Title: TG 20:4_34:2

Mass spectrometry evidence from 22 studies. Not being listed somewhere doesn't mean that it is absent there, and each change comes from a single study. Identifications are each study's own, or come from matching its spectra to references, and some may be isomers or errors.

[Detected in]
blood plasma (Homo sapiens)	4 studies
liver (Mus musculus)	2 studies
blood plasma (Mus musculus)	2 studies
blood serum (Homo sapiens)	1 study
adipose stem cells (Homo sapiens)	1 study
umbilical cord blood plasma (Homo sapiens)	1 study
MCF-7 cells (Homo sapiens)	1 study
feces (Homo sapiens)	1 study
A549 cells (Homo sapiens)	1 study
T3M4 cells (Homo sapiens)	1 study
iPSC-derived microglia (Homo sapiens)	1 study
HEK293 cells (Homo sapiens)	1 study
bone marrow-derived macrophages (Mus musculus)	1 study
liver tumor (Mus musculus)	1 study
brain (Mus musculus)	1 study
cortex (Mus musculus)	1 study
white adipose tissue (Myotis lucifugus)	1 study
liver (Rattus norvegicus)	1 study

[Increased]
long-chain triglyceride ketogenic diet vs control diet, in plasma of mice bearing A375 human melanoma xenografts: 2.2-fold (n=11)
LCT-MCT ketogenic diet vs control diet, in plasma of mice bearing A375 human melanoma xenografts: 1.7-fold (n=10)
long-chain triglyceride ketogenic diet vs control diet, in plasma of mice bearing WM3000 human melanoma xenografts: 3.6-fold (n=12)
LCT-MCT ketogenic diet vs control diet, in plasma of mice bearing WM3000 human melanoma xenografts: 3.9-fold (n=12)
long-chain triglyceride ketogenic diet vs control diet, in plasma of mice bearing WM3311 human melanoma xenografts: 1.7-fold (n=10)
acetylated LDL preload vs untreated, in bone marrow-derived macrophages from male C57BL/6J mice: 32-fold (n=4)
TLR3 ligand (48 h) vs untreated, in bone marrow-derived macrophages from male C57BL/6J mice: 11-fold (n=4)
TLR4 ligand (48 h) vs untreated, in bone marrow-derived macrophages from male C57BL/6J mice: 26-fold (n=4)
TLR7 ligand (48 h) vs untreated, in bone marrow-derived macrophages from male C57BL/6J mice: 1.6-fold (n=4); this study has 5 more such comparisons
TLR3 ligand (24 h) vs untreated, in bone marrow-derived macrophages differentiated in culture from C57BL/6J mice: 2.2-fold (n=4)
TLR4 ligand (24 h) vs untreated, in bone marrow-derived macrophages differentiated in culture from C57BL/6J mice: 1.5-fold (n=4)
TLR3 ligand (48 h) vs untreated, in bone marrow-derived macrophages differentiated in culture from C57BL/6J mice: 13-fold (n=4)
TLR4 ligand (48 h) vs untreated, in bone marrow-derived macrophages differentiated in culture from C57BL/6J mice: 4.7-fold (n=4)
TLR7 ligand (48 h) vs untreated, in bone marrow-derived macrophages differentiated in culture from C57BL/6J mice: 2.6-fold (n=4)
high fat diet vs control diet, both PBS injected, in liver of adult male C57BL/6N mice: 6.9-fold (n=4)
giredestrant (7 days) vs DMSO, in human MCF-7 breast cancer cells: 2.3-fold (n=4)
giredestrant (14 days) vs DMSO, in human MCF-7 breast cancer cells: 1.6-fold (n=4)
giredestrant (1 nM, 7 days) vs DMSO, in human MCF-7 breast cancer cells: 2.3-fold (n=4)
giredestrant plus palbociclib (7 days) vs DMSO, in human MCF-7 breast cancer cells: 5.3-fold (n=4)
giredestrant (1 nM, 7 days) vs DMSO, in human T-47D breast cancer cells: 2.1-fold (n=4)
giredestrant plus palbociclib (7 days) vs DMSO, in human T-47D breast cancer cells: 2.1-fold (n=4)

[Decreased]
chronic 10% CCl4 vs olive oil control, in liver of adult male mice: 2.2-fold (n=6)